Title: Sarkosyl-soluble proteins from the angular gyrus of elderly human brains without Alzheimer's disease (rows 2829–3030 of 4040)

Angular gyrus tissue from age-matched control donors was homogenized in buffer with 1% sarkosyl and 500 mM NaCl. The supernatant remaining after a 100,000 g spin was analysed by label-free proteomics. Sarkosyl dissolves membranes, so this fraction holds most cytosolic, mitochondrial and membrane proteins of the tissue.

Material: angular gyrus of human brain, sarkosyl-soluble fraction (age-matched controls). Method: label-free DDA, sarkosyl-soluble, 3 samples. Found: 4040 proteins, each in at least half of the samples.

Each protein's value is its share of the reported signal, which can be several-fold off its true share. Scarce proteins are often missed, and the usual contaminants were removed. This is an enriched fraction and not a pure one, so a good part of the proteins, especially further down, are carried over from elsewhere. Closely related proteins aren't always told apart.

2829. PIK3CA (Phosphatidylinositol 4,5-bisphosphate 3-kinase catalytic subunit alpha isoform): 33 ppm
2830. NUMB (Protein numb homolog): 33 ppm, known location: cell membrane and endosome membrane
2831. FAM98A (Protein FAM98A): 33 ppm
2832. RYR1 (Ryanodine receptor 1): 33 ppm, known location: sarcoplasmic reticulum membrane
2833. TMEM70 (Transmembrane protein 70, mitochondrial): 33 ppm, known location: mitochondrion
2834. EMX1 (Homeobox protein EMX1): 33 ppm, known location: nucleus and cytoplasm
2835. PRCP (Lysosomal Pro-X carboxypeptidase): 33 ppm, known location: lysosome
2836. CYP4X1 (Cytochrome P450 4X1): 33 ppm, known location: endoplasmic reticulum and microsome membrane
2837. MTSS2 (Protein MTSS 2): 33 ppm, known location: cytoplasm and cell projection
2838. IFIT1 (Antiviral innate immune response effector IFIT1): 33 ppm, known location: cytoplasm
2839. CACNB1 (Voltage-dependent L-type calcium channel subunit beta-1): 33 ppm, known location: cell membrane and sarcolemma
2840. MACROD2 (ADP-ribose glycohydrolase MACROD2): 33 ppm, known location: nucleus
2841. PITPNC1 (Cytoplasmic phosphatidylinositol transfer protein 1): 33 ppm, known location: cytoplasm
2842. SPRYD4 (SPRY domain-containing protein 4): 33 ppm
2843. LASP1 (LIM and SH3 domain protein 1): 33 ppm, known location: cytoplasm and cell cortex
2844. STIM1 (Stromal interaction molecule 1): 33 ppm, known location: cell membrane and endoplasmic reticulum
2845. TTPAL (Alpha-tocopherol transfer protein-like): 33 ppm
2846. TOP2B (DNA topoisomerase 2-beta): 33 ppm, known location: nucleus and nucleolus
2847. NOVA2 (RNA-binding protein Nova-2): 33 ppm, known location: nucleus
2848. GLS2 (Glutaminase liver isoform, mitochondrial): 33 ppm, known location: mitochondrion
2849. DHCR24 (Delta(24)-sterol reductase): 33 ppm, known location: endoplasmic reticulum and Golgi
2850. NDUFA3 (NADH dehydrogenase [ubiquinone] 1 alpha subcomplex subunit 3): 33 ppm, known location: mitochondrion
2851. FHIP2A (FHF complex subunit HOOK interacting protein 2A): 33 ppm
2852. CCT6B (T-complex protein 1 subunit zeta-2): 33 ppm, known location: cytoplasm
2853. SULT1A1 (Sulfotransferase 1A1): 33 ppm, known location: cytoplasm
2854. EIF2B3 (Translation initiation factor eIF2B subunit gamma): 33 ppm, known location: cytoplasm and cytosol
2855. STT3B (Dolichyl-diphosphooligosaccharide--protein glycosyltransferase subunit STT3B): 33 ppm, known location: endoplasmic reticulum
2856. PYGL (Glycogen phosphorylase, liver form): 33 ppm, known location: cytoplasm and cytosol
2857. LSS (Lanosterol synthase): 33 ppm, known location: endoplasmic reticulum
2858. SLC25A36 (Solute carrier family 25 member 36): 33 ppm, known location: mitochondrion
2859. LTN1 (E3 ubiquitin-protein ligase listerin): 33 ppm, known location: cytoplasm and cytosol
2860. AKT1 (RAC-alpha serine/threonine-protein kinase): 33 ppm, known location: cytoplasm and nucleus
2861. PSD2 (PH and SEC7 domain-containing protein 2): 33 ppm, known location: cell membrane and cell projection
2862. RHOC (Rho-related GTP-binding protein RhoC): 33 ppm, known location: cell membrane and cleavage furrow
2863. GAP43 (Neuromodulin): 33 ppm, known location: cell membrane and cell projection
2864. USP24 (Ubiquitin carboxyl-terminal hydrolase 24): 32 ppm
2865. VIPAS39 (Spermatogenesis-defective protein 39 homolog): 32 ppm, known location: cytoplasm and cytoplasmic vesicle
2866. DDRGK1 (DDRGK domain-containing protein 1): 32 ppm, known location: endoplasmic reticulum
2867. GLRX3 (Glutaredoxin-3): 32 ppm, known location: cytoplasm and cytosol
2868. ITPR2 (Inositol 1,4,5-trisphosphate-gated calcium channel ITPR2): 32 ppm, known location: endoplasmic reticulum and cytoplasmic vesicle
2869. COX20 (Cytochrome c oxidase assembly protein COX20, mitochondrial): 32 ppm, known location: mitochondrion
2870. PPP1CC (Serine/threonine-protein phosphatase PP1-gamma catalytic subunit): 32 ppm, known location: cytoplasm and nucleus
2871. HLCS (Biotin--protein ligase): 32 ppm, known location: cytoplasm and mitochondrion
2872. AGTPBP1 (Cytosolic carboxypeptidase 1): 32 ppm, known location: cytoplasm and cytosol
2873. IGLON5 (IgLON family member 5): 32 ppm, known location: secreted
2874. RNASE1 (Ribonuclease pancreatic): 32 ppm, known location: secreted
2875. AHNAK2 (Protein AHNAK2): 32 ppm, known location: nucleus
2876. NARS2 (Asparaginyl-tRNA synthetase): 32 ppm, known location: mitochondrion
2877. SYT5 (Synaptotagmin-5): 32 ppm, known location: cytoplasmic vesicle and secretory vesicle
2878. MFAP4 (Microfibril-associated glycoprotein 4): 32 ppm, known location: secreted and extracellular space
2879. BABAM2 (BRISC and BRCA1-A complex member 2): 32 ppm, known location: cytoplasm and nucleus
2880. MTHFD1L (Monofunctional C1-tetrahydrofolate synthase, mitochondrial): 32 ppm, known location: mitochondrion
2881. NUDT16 (U8 snoRNA-decapping enzyme): 32 ppm, known location: nucleus and nucleoplasm
2882. RCN2 (Reticulocalbin-2): 32 ppm, known location: endoplasmic reticulum
2883. SLC9A6 (Sodium/hydrogen exchanger 6): 32 ppm, known location: endosome membrane and recycling endosome membrane
2884. BTN3A3 (Butyrophilin subfamily 3 member A3): 32 ppm, known location: cell membrane
2885. CASTOR2 (Cytosolic arginine sensor for mTORC1 subunit 2): 32 ppm, known location: cytoplasm and cytosol
2886. ICA1 (Islet cell autoantigen 1): 32 ppm, known location: cytoplasm and cytosol
2887. SETD7 (Histone-lysine N-methyltransferase SETD7): 32 ppm, known location: nucleus and chromosome
2888. TXNDC12 (Thioredoxin domain-containing protein 12): 32 ppm, known location: endoplasmic reticulum
2889. GLG1 (Golgi apparatus protein 1): 32 ppm, known location: Golgi and cytoplasm
2890. ARHGEF6 (Rho guanine nucleotide exchange factor 6): 31 ppm, known location: cell projection and lamellipodium
2891. KANK2 (KN motif and ankyrin repeat domain-containing protein 2): 31 ppm, known location: cytoplasm and mitochondrion
2892. ADCYAP1R1 (Pituitary adenylate cyclase-activating polypeptide type I receptor): 31 ppm, known location: cell membrane
2893. CPOX (Oxygen-dependent coproporphyrinogen-III oxidase, mitochondrial): 31 ppm, known location: mitochondrion
2894. UBXN4 (UBX domain-containing protein 4): 31 ppm, known location: endoplasmic reticulum and nucleus
2895. GSPT2 (Eukaryotic peptide chain release factor GTP-binding subunit ERF3B): 31 ppm, known location: cytoplasm
2896. RAB23 (Ras-related protein Rab-23): 31 ppm, known location: cell membrane and cytoplasm
2897. TANGO2 (Transport and Golgi organization protein 2 homolog): 31 ppm, known location: cytoplasm and mitochondrion
2898. SNRPGP15 (Putative small nuclear ribonucleoprotein G-like protein 15): 31 ppm, known location: nucleus
2899. RAB8A (Ras-related protein Rab-8A): 31 ppm, known location: cell membrane and Golgi
2900. DNAH10 (Dynein axonemal heavy chain 10): 31 ppm, known location: cytoplasm and cytoskeleton
2901. NRXN2 (Neurexin-2): 31 ppm, known location: presynaptic cell membrane
2902. C2CD4C (C2 calcium-dependent domain-containing protein 4C): 31 ppm
2903. DMGDH (Dimethylglycine dehydrogenase, mitochondrial): 31 ppm, known location: mitochondrion
2904. PPP1R3F (Protein phosphatase 1 regulatory subunit 3F): 31 ppm, known location: membrane
2905. SCN1B (Sodium channel regulatory subunit beta-1): 31 ppm, known location: cell membrane and perikaryon
2906. LTF (Lactotransferrin): 31 ppm, known location: secreted and cytoplasmic granule
2907. ASPHD2 (Aspartate beta-hydroxylase domain-containing protein 2): 31 ppm, known location: membrane
2908. RAB30 (Ras-related protein Rab-30): 31 ppm, known location: membrane and Golgi
2909. MRTFB (Myocardin-related transcription factor B): 31 ppm, known location: nucleus
2910. CARHSP1 (Calcium-regulated heat-stable protein 1): 31 ppm, known location: cytoplasm and p-body
2911. CBX1 (Chromobox protein homolog 1): 31 ppm, known location: nucleus
2912. STRADA (STE20-related kinase adapter protein alpha): 31 ppm, known location: nucleus and cytoplasm
2913. LAMP5 (Lysosome-associated membrane glycoprotein 5): 31 ppm, known location: cell membrane and cytoplasmic vesicle
2914. PRKCD (Protein kinase C delta type): 31 ppm, known location: cytoplasm and perinuclear region
2915. PCDH7 (Protocadherin-7): 31 ppm, known location: cell membrane
2916. HINT2 (Adenosine 5'-monophosphoramidase HINT2): 31 ppm, known location: mitochondrion
2917. ATP2C1 (Calcium-transporting ATPase type 2C member 1): 31 ppm, known location: Golgi
2918. TBCC (Tubulin-specific chaperone C): 31 ppm, known location: cytoplasm
2919. UQCRH (Cytochrome b-c1 complex subunit 6, mitochondrial): 31 ppm, known location: mitochondrion
2920. CNDP1 (Beta-Ala-His dipeptidase): 31 ppm, known location: secreted
2921. NIPA1 (Magnesium transporter NIPA1): 31 ppm, known location: cell membrane and early endosome
2922. SH3GLB1 (Endophilin-B1): 30 ppm, known location: cytoplasm and Golgi
2923. MVK (Mevalonate kinase): 30 ppm, known location: cytoplasm and peroxisome
2924. SF3A1 (Splicing factor 3A subunit 1): 30 ppm, known location: nucleus
2925. CYBB (NADPH oxidase 2): 30 ppm, known location: cell membrane
2926. DAGLB (Diacylglycerol lipase-beta): 30 ppm, known location: cell membrane
2927. NOVA1 (RNA-binding protein Nova-1): 30 ppm, known location: nucleus
2928. HECTD3 (E3 ubiquitin-protein ligase HECTD3): 30 ppm, known location: cytoplasm and perinuclear region
2929. EIF6 (Eukaryotic translation initiation factor 6): 30 ppm, known location: cytoplasm and nucleus
2930. H3C15 (Histone H3.2): 30 ppm, known location: nucleus and chromosome
2931. METAP1 (Methionine aminopeptidase 1): 30 ppm, known location: cytoplasm
2932. KCNC1 (Voltage-gated potassium channel KCNC1): 30 ppm, known location: cell membrane and cell projection
2933. ANP32A (Acidic leucine-rich nuclear phosphoprotein 32 family member A): 30 ppm, known location: nucleus and cytoplasm
2934. MRPL41 (Large ribosomal subunit protein mL41): 30 ppm, known location: mitochondrion
2935. CXADR (Coxsackievirus and adenovirus receptor): 30 ppm, known location: cell membrane and basolateral cell membrane
2936. SLC17A6 (Vesicular glutamate transporter 2): 30 ppm, known location: cytoplasmic vesicle and secretory vesicle
2937. TRAPPC1 (Trafficking protein particle complex subunit 1): 30 ppm, known location: Golgi and endoplasmic reticulum
2938. SMU1 (WD40 repeat-containing protein SMU1): 30 ppm, known location: cytoplasm and nucleus
2939. YES1 (Tyrosine-protein kinase Yes): 30 ppm, known location: cell membrane and cytoplasm
2940. SYCP2 (Synaptonemal complex protein 2): 30 ppm, known location: nucleus and chromosome
2941. TARS3 (Threonine--tRNA ligase 2, cytoplasmic): 30 ppm, known location: cytoplasm and nucleus
2942. SUOX (Sulfite oxidase, mitochondrial): 30 ppm, known location: mitochondrion
2943. CACNA1A (Voltage-dependent P/Q-type calcium channel subunit alpha-1A): 30 ppm, known location: cell membrane
2944. PDLIM7 (PDZ and LIM domain protein 7): 30 ppm, known location: cytoplasm and cytoskeleton
2945. SRPK2 (SRSF protein kinase 2): 30 ppm, known location: cytoplasm and nucleus
2946. TPM2 (Tropomyosin beta chain): 30 ppm, known location: cytoplasm and cytoskeleton
2947. NLGN4X (Neuroligin-4, X-linked): 30 ppm, known location: cell membrane and postsynaptic density membrane
2948. PDK1 ([Pyruvate dehydrogenase (acetyl-transferring)] kinase isozyme 1, mitochondrial): 30 ppm, known location: mitochondrion
2949. VPS13D (Intermembrane lipid transfer protein VPS13D): 30 ppm
2950. MRPL3 (Large ribosomal subunit protein uL3m): 30 ppm, known location: mitochondrion
2951. TBC1D4 (TBC1 domain family member 4): 30 ppm, known location: cytoplasm
2952. FBXO21 (F-box only protein 21): 30 ppm
2953. TOR1AIP1 (Torsin-1A-interacting protein 1): 30 ppm, known location: nucleus
2954. NRN1 (Neuritin): 30 ppm, known location: cell membrane and synapse
2955. EPB41L5 (Band 4.1-like protein 5): 30 ppm, known location: cytoplasm and cell junction
2956. SLC4A8 (Electroneutral sodium bicarbonate exchanger 1): 30 ppm, known location: apical cell membrane and basolateral cell membrane
2957. RBBP9 (Serine hydrolase RBBP9): 29 ppm
2958. C1QA (Complement C1q subcomponent subunit A): 29 ppm, known location: secreted and cell surface
2959. PRPF31 (U4/U6 small nuclear ribonucleoprotein Prp31): 29 ppm, known location: nucleus and cajal body
2960. DEFA1 (Neutrophil defensin 1): 29 ppm, known location: secreted
2961. ITGA1 (Integrin alpha-1): 29 ppm, known location: membrane
2962. PLIN3 (Perilipin-3): 29 ppm, known location: lipid droplet and endosome membrane
2963. NDUFB1 (NADH dehydrogenase [ubiquinone] 1 beta subcomplex subunit 1): 29 ppm, known location: mitochondrion
2964. PRRT2 (Proline-rich transmembrane protein 2): 29 ppm, known location: cell membrane and presynaptic cell membrane
2965. KCNJ10 (ATP-sensitive inward rectifier potassium channel 10): 29 ppm, known location: membrane and basolateral cell membrane
2966. PI4K2A (Phosphatidylinositol 4-kinase type 2-alpha): 29 ppm, known location: Golgi and membrane raft
2967. MVB12B (Multivesicular body subunit 12B): 29 ppm, known location: endosome and late endosome membrane
2968. RIN1 (Ras and Rab interactor 1): 29 ppm, known location: cytoplasm and membrane
2969. INPP4B (Inositol polyphosphate 4-phosphatase type II): 29 ppm
2970. STAM (Signal transducing adapter molecule 1): 29 ppm, known location: cytoplasm and early endosome membrane
2971. IFIT5 (Interferon-induced protein with tetratricopeptide repeats 5): 29 ppm, known location: cell projection and ruffle membrane
2972. SYNJ2BP (Synaptojanin-2-binding protein): 29 ppm, known location: mitochondrion
2973. SERINC3 (Serine incorporator 3): 29 ppm, known location: cell membrane and Golgi
2974. PFDN2 (Prefoldin subunit 2): 29 ppm, known location: nucleus and cytoplasm
2975. CLINT1 (Clathrin interactor 1): 29 ppm, known location: cytoplasm and perinuclear region
2976. DHCR7 (7-dehydrocholesterol reductase): 29 ppm, known location: endoplasmic reticulum
2977. TMEM132A (Transmembrane protein 132A): 29 ppm, known location: Golgi and endoplasmic reticulum
2978. NAV1 (Neuron navigator 1): 29 ppm, known location: cytoplasm and cytoskeleton
2979. MECR (Enoyl-[acyl-carrier-protein] reductase, mitochondrial): 29 ppm, known location: mitochondrion and cytoplasm
2980. NTMT1 (N-terminal Xaa-Pro-Lys N-methyltransferase 1): 29 ppm, known location: nucleus
2981. GMPPA (Mannose-1-phosphate guanylyltransferase regulatory subunit alpha): 29 ppm, known location: cytoplasm
2982. PANX1 (Pannexin-1): 29 ppm, known location: cell membrane and endoplasmic reticulum
2983. HOMER2 (Homer protein homolog 2): 29 ppm, known location: cytoplasm and cell membrane
2984. DAAM1 (Disheveled-associated activator of morphogenesis 1): 29 ppm, known location: cytoplasm and cytoskeleton
2985. HSPA12B (Heat shock 70 kDa protein 12B): 29 ppm
2986. MFSD6 (Major facilitator superfamily domain-containing protein 6): 29 ppm, known location: membrane
2987. TMED8 (Protein TMED8): 29 ppm
2988. NUP210 (Nuclear pore membrane glycoprotein 210): 29 ppm, known location: nucleus and nuclear pore complex
2989. TDRD7 (Tudor domain-containing protein 7): 29 ppm, known location: cytoplasm
2990. MRPL45 (Large ribosomal subunit protein mL45): 29 ppm, known location: mitochondrion
2991. TM7SF2 (Delta(14)-sterol reductase TM7SF2): 29 ppm, known location: microsome membrane and endoplasmic reticulum
2992. SLC25A26 (Mitochondrial S-adenosylmethionine carrier protein): 29 ppm, known location: mitochondrion
2993. CLPTM1L (Lipid scramblase CLPTM1L): 29 ppm, known location: endoplasmic reticulum
2994. PPCS (Phosphopantothenate--cysteine ligase): 29 ppm
2995. NUP160 (Nuclear pore complex protein Nup160): 28 ppm, known location: nucleus and nuclear pore complex
2996. TK2 (Thymidine kinase 2, mitochondrial): 28 ppm, known location: mitochondrion
2997. WDR41 (WD repeat-containing protein 41): 28 ppm, known location: cytoplasm
2998. PPTC7 (Protein phosphatase PTC7 homolog): 28 ppm, known location: mitochondrion
2999. KIAA1217 (Sickle tail protein homolog): 28 ppm, known location: cytoplasm and cytoskeleton
3000. EPDR1 (Mammalian ependymin-related protein 1): 28 ppm, known location: lysosome and secreted
3001. NUDCD2 (NudC domain-containing protein 2): 28 ppm, known location: chromosome and centromere
3002. ADK (Adenosine kinase): 28 ppm, known location: nucleus and cytoplasm
3003. GTPBP1 (GTP-binding protein 1): 28 ppm, known location: cytoplasm
3004. EIF2A (Eukaryotic translation initiation factor 2A): 28 ppm
3005. HNMT (Histamine N-methyltransferase): 28 ppm, known location: cytoplasm
3006. SPOCK2 (Testican-2): 28 ppm, known location: secreted and extracellular space
3007. AGO1 (Protein argonaute-1): 28 ppm, known location: cytoplasm and p-body
3008. NCBP1 (Nuclear cap-binding protein subunit 1): 28 ppm, known location: nucleus and cytoplasm
3009. TMEM167A (Protein kish-A): 28 ppm, known location: Golgi
3010. TRAK1 (Trafficking kinesin-binding protein 1): 28 ppm, known location: cytoplasm and nucleus
3011. MPDZ (Multiple PDZ domain protein): 28 ppm, known location: cell membrane and apical cell membrane
3012. TMED4 (Transmembrane emp24 domain-containing protein 4): 28 ppm, known location: endoplasmic reticulum
3013. TGFBRAP1 (Transforming growth factor-beta receptor-associated protein 1): 28 ppm, known location: cytoplasm and early endosome
3014. HCFC1 (Host cell factor 1): 28 ppm, known location: cytoplasm and nucleus
3015. STUM (Protein stum homolog): 28 ppm, known location: membrane
3016. CP (Ceruloplasmin): 28 ppm, known location: secreted
3017. SH2B1 (SH2B adapter protein 1): 28 ppm, known location: cytoplasm and membrane
3018. GIMAP4 (GTPase IMAP family member 4): 28 ppm, known location: cytoplasm and cytosol
3019. ZFYVE21 (Zinc finger FYVE domain-containing protein 21): 28 ppm, known location: cell junction and focal adhesion
3020. LRIG1 (Leucine-rich repeats and immunoglobulin-like domains protein 1): 28 ppm, known location: cell membrane
3021. TDRKH (Tudor and KH domain-containing protein): 28 ppm, known location: cytoplasm and mitochondrion
3022. SCN1A (Sodium channel protein type 1 subunit alpha): 28 ppm, known location: cell membrane
3023. HARS2 (Histidine--tRNA ligase, mitochondrial): 28 ppm, known location: mitochondrion
3024. UBE3A (Ubiquitin-protein ligase E3A): 28 ppm, known location: cytoplasm and nucleus
3025. MPRIP (Myosin phosphatase Rho-interacting protein): 28 ppm, known location: cytoplasm and cytoskeleton
3026. ARFIP1 (Arfaptin-1): 28 ppm, known location: Golgi
3027. VGF (Neurosecretory protein VGF): 28 ppm, known location: secreted and cytoplasmic vesicle
3028. SHANK1 (SH3 and multiple ankyrin repeat domains protein 1): 27 ppm, known location: cytoplasm and postsynaptic density
3029. ICAM1 (Intercellular adhesion molecule 1): 27 ppm, known location: membrane
3030. CHDH (Choline dehydrogenase, mitochondrial): 27 ppm, known location: mitochondrion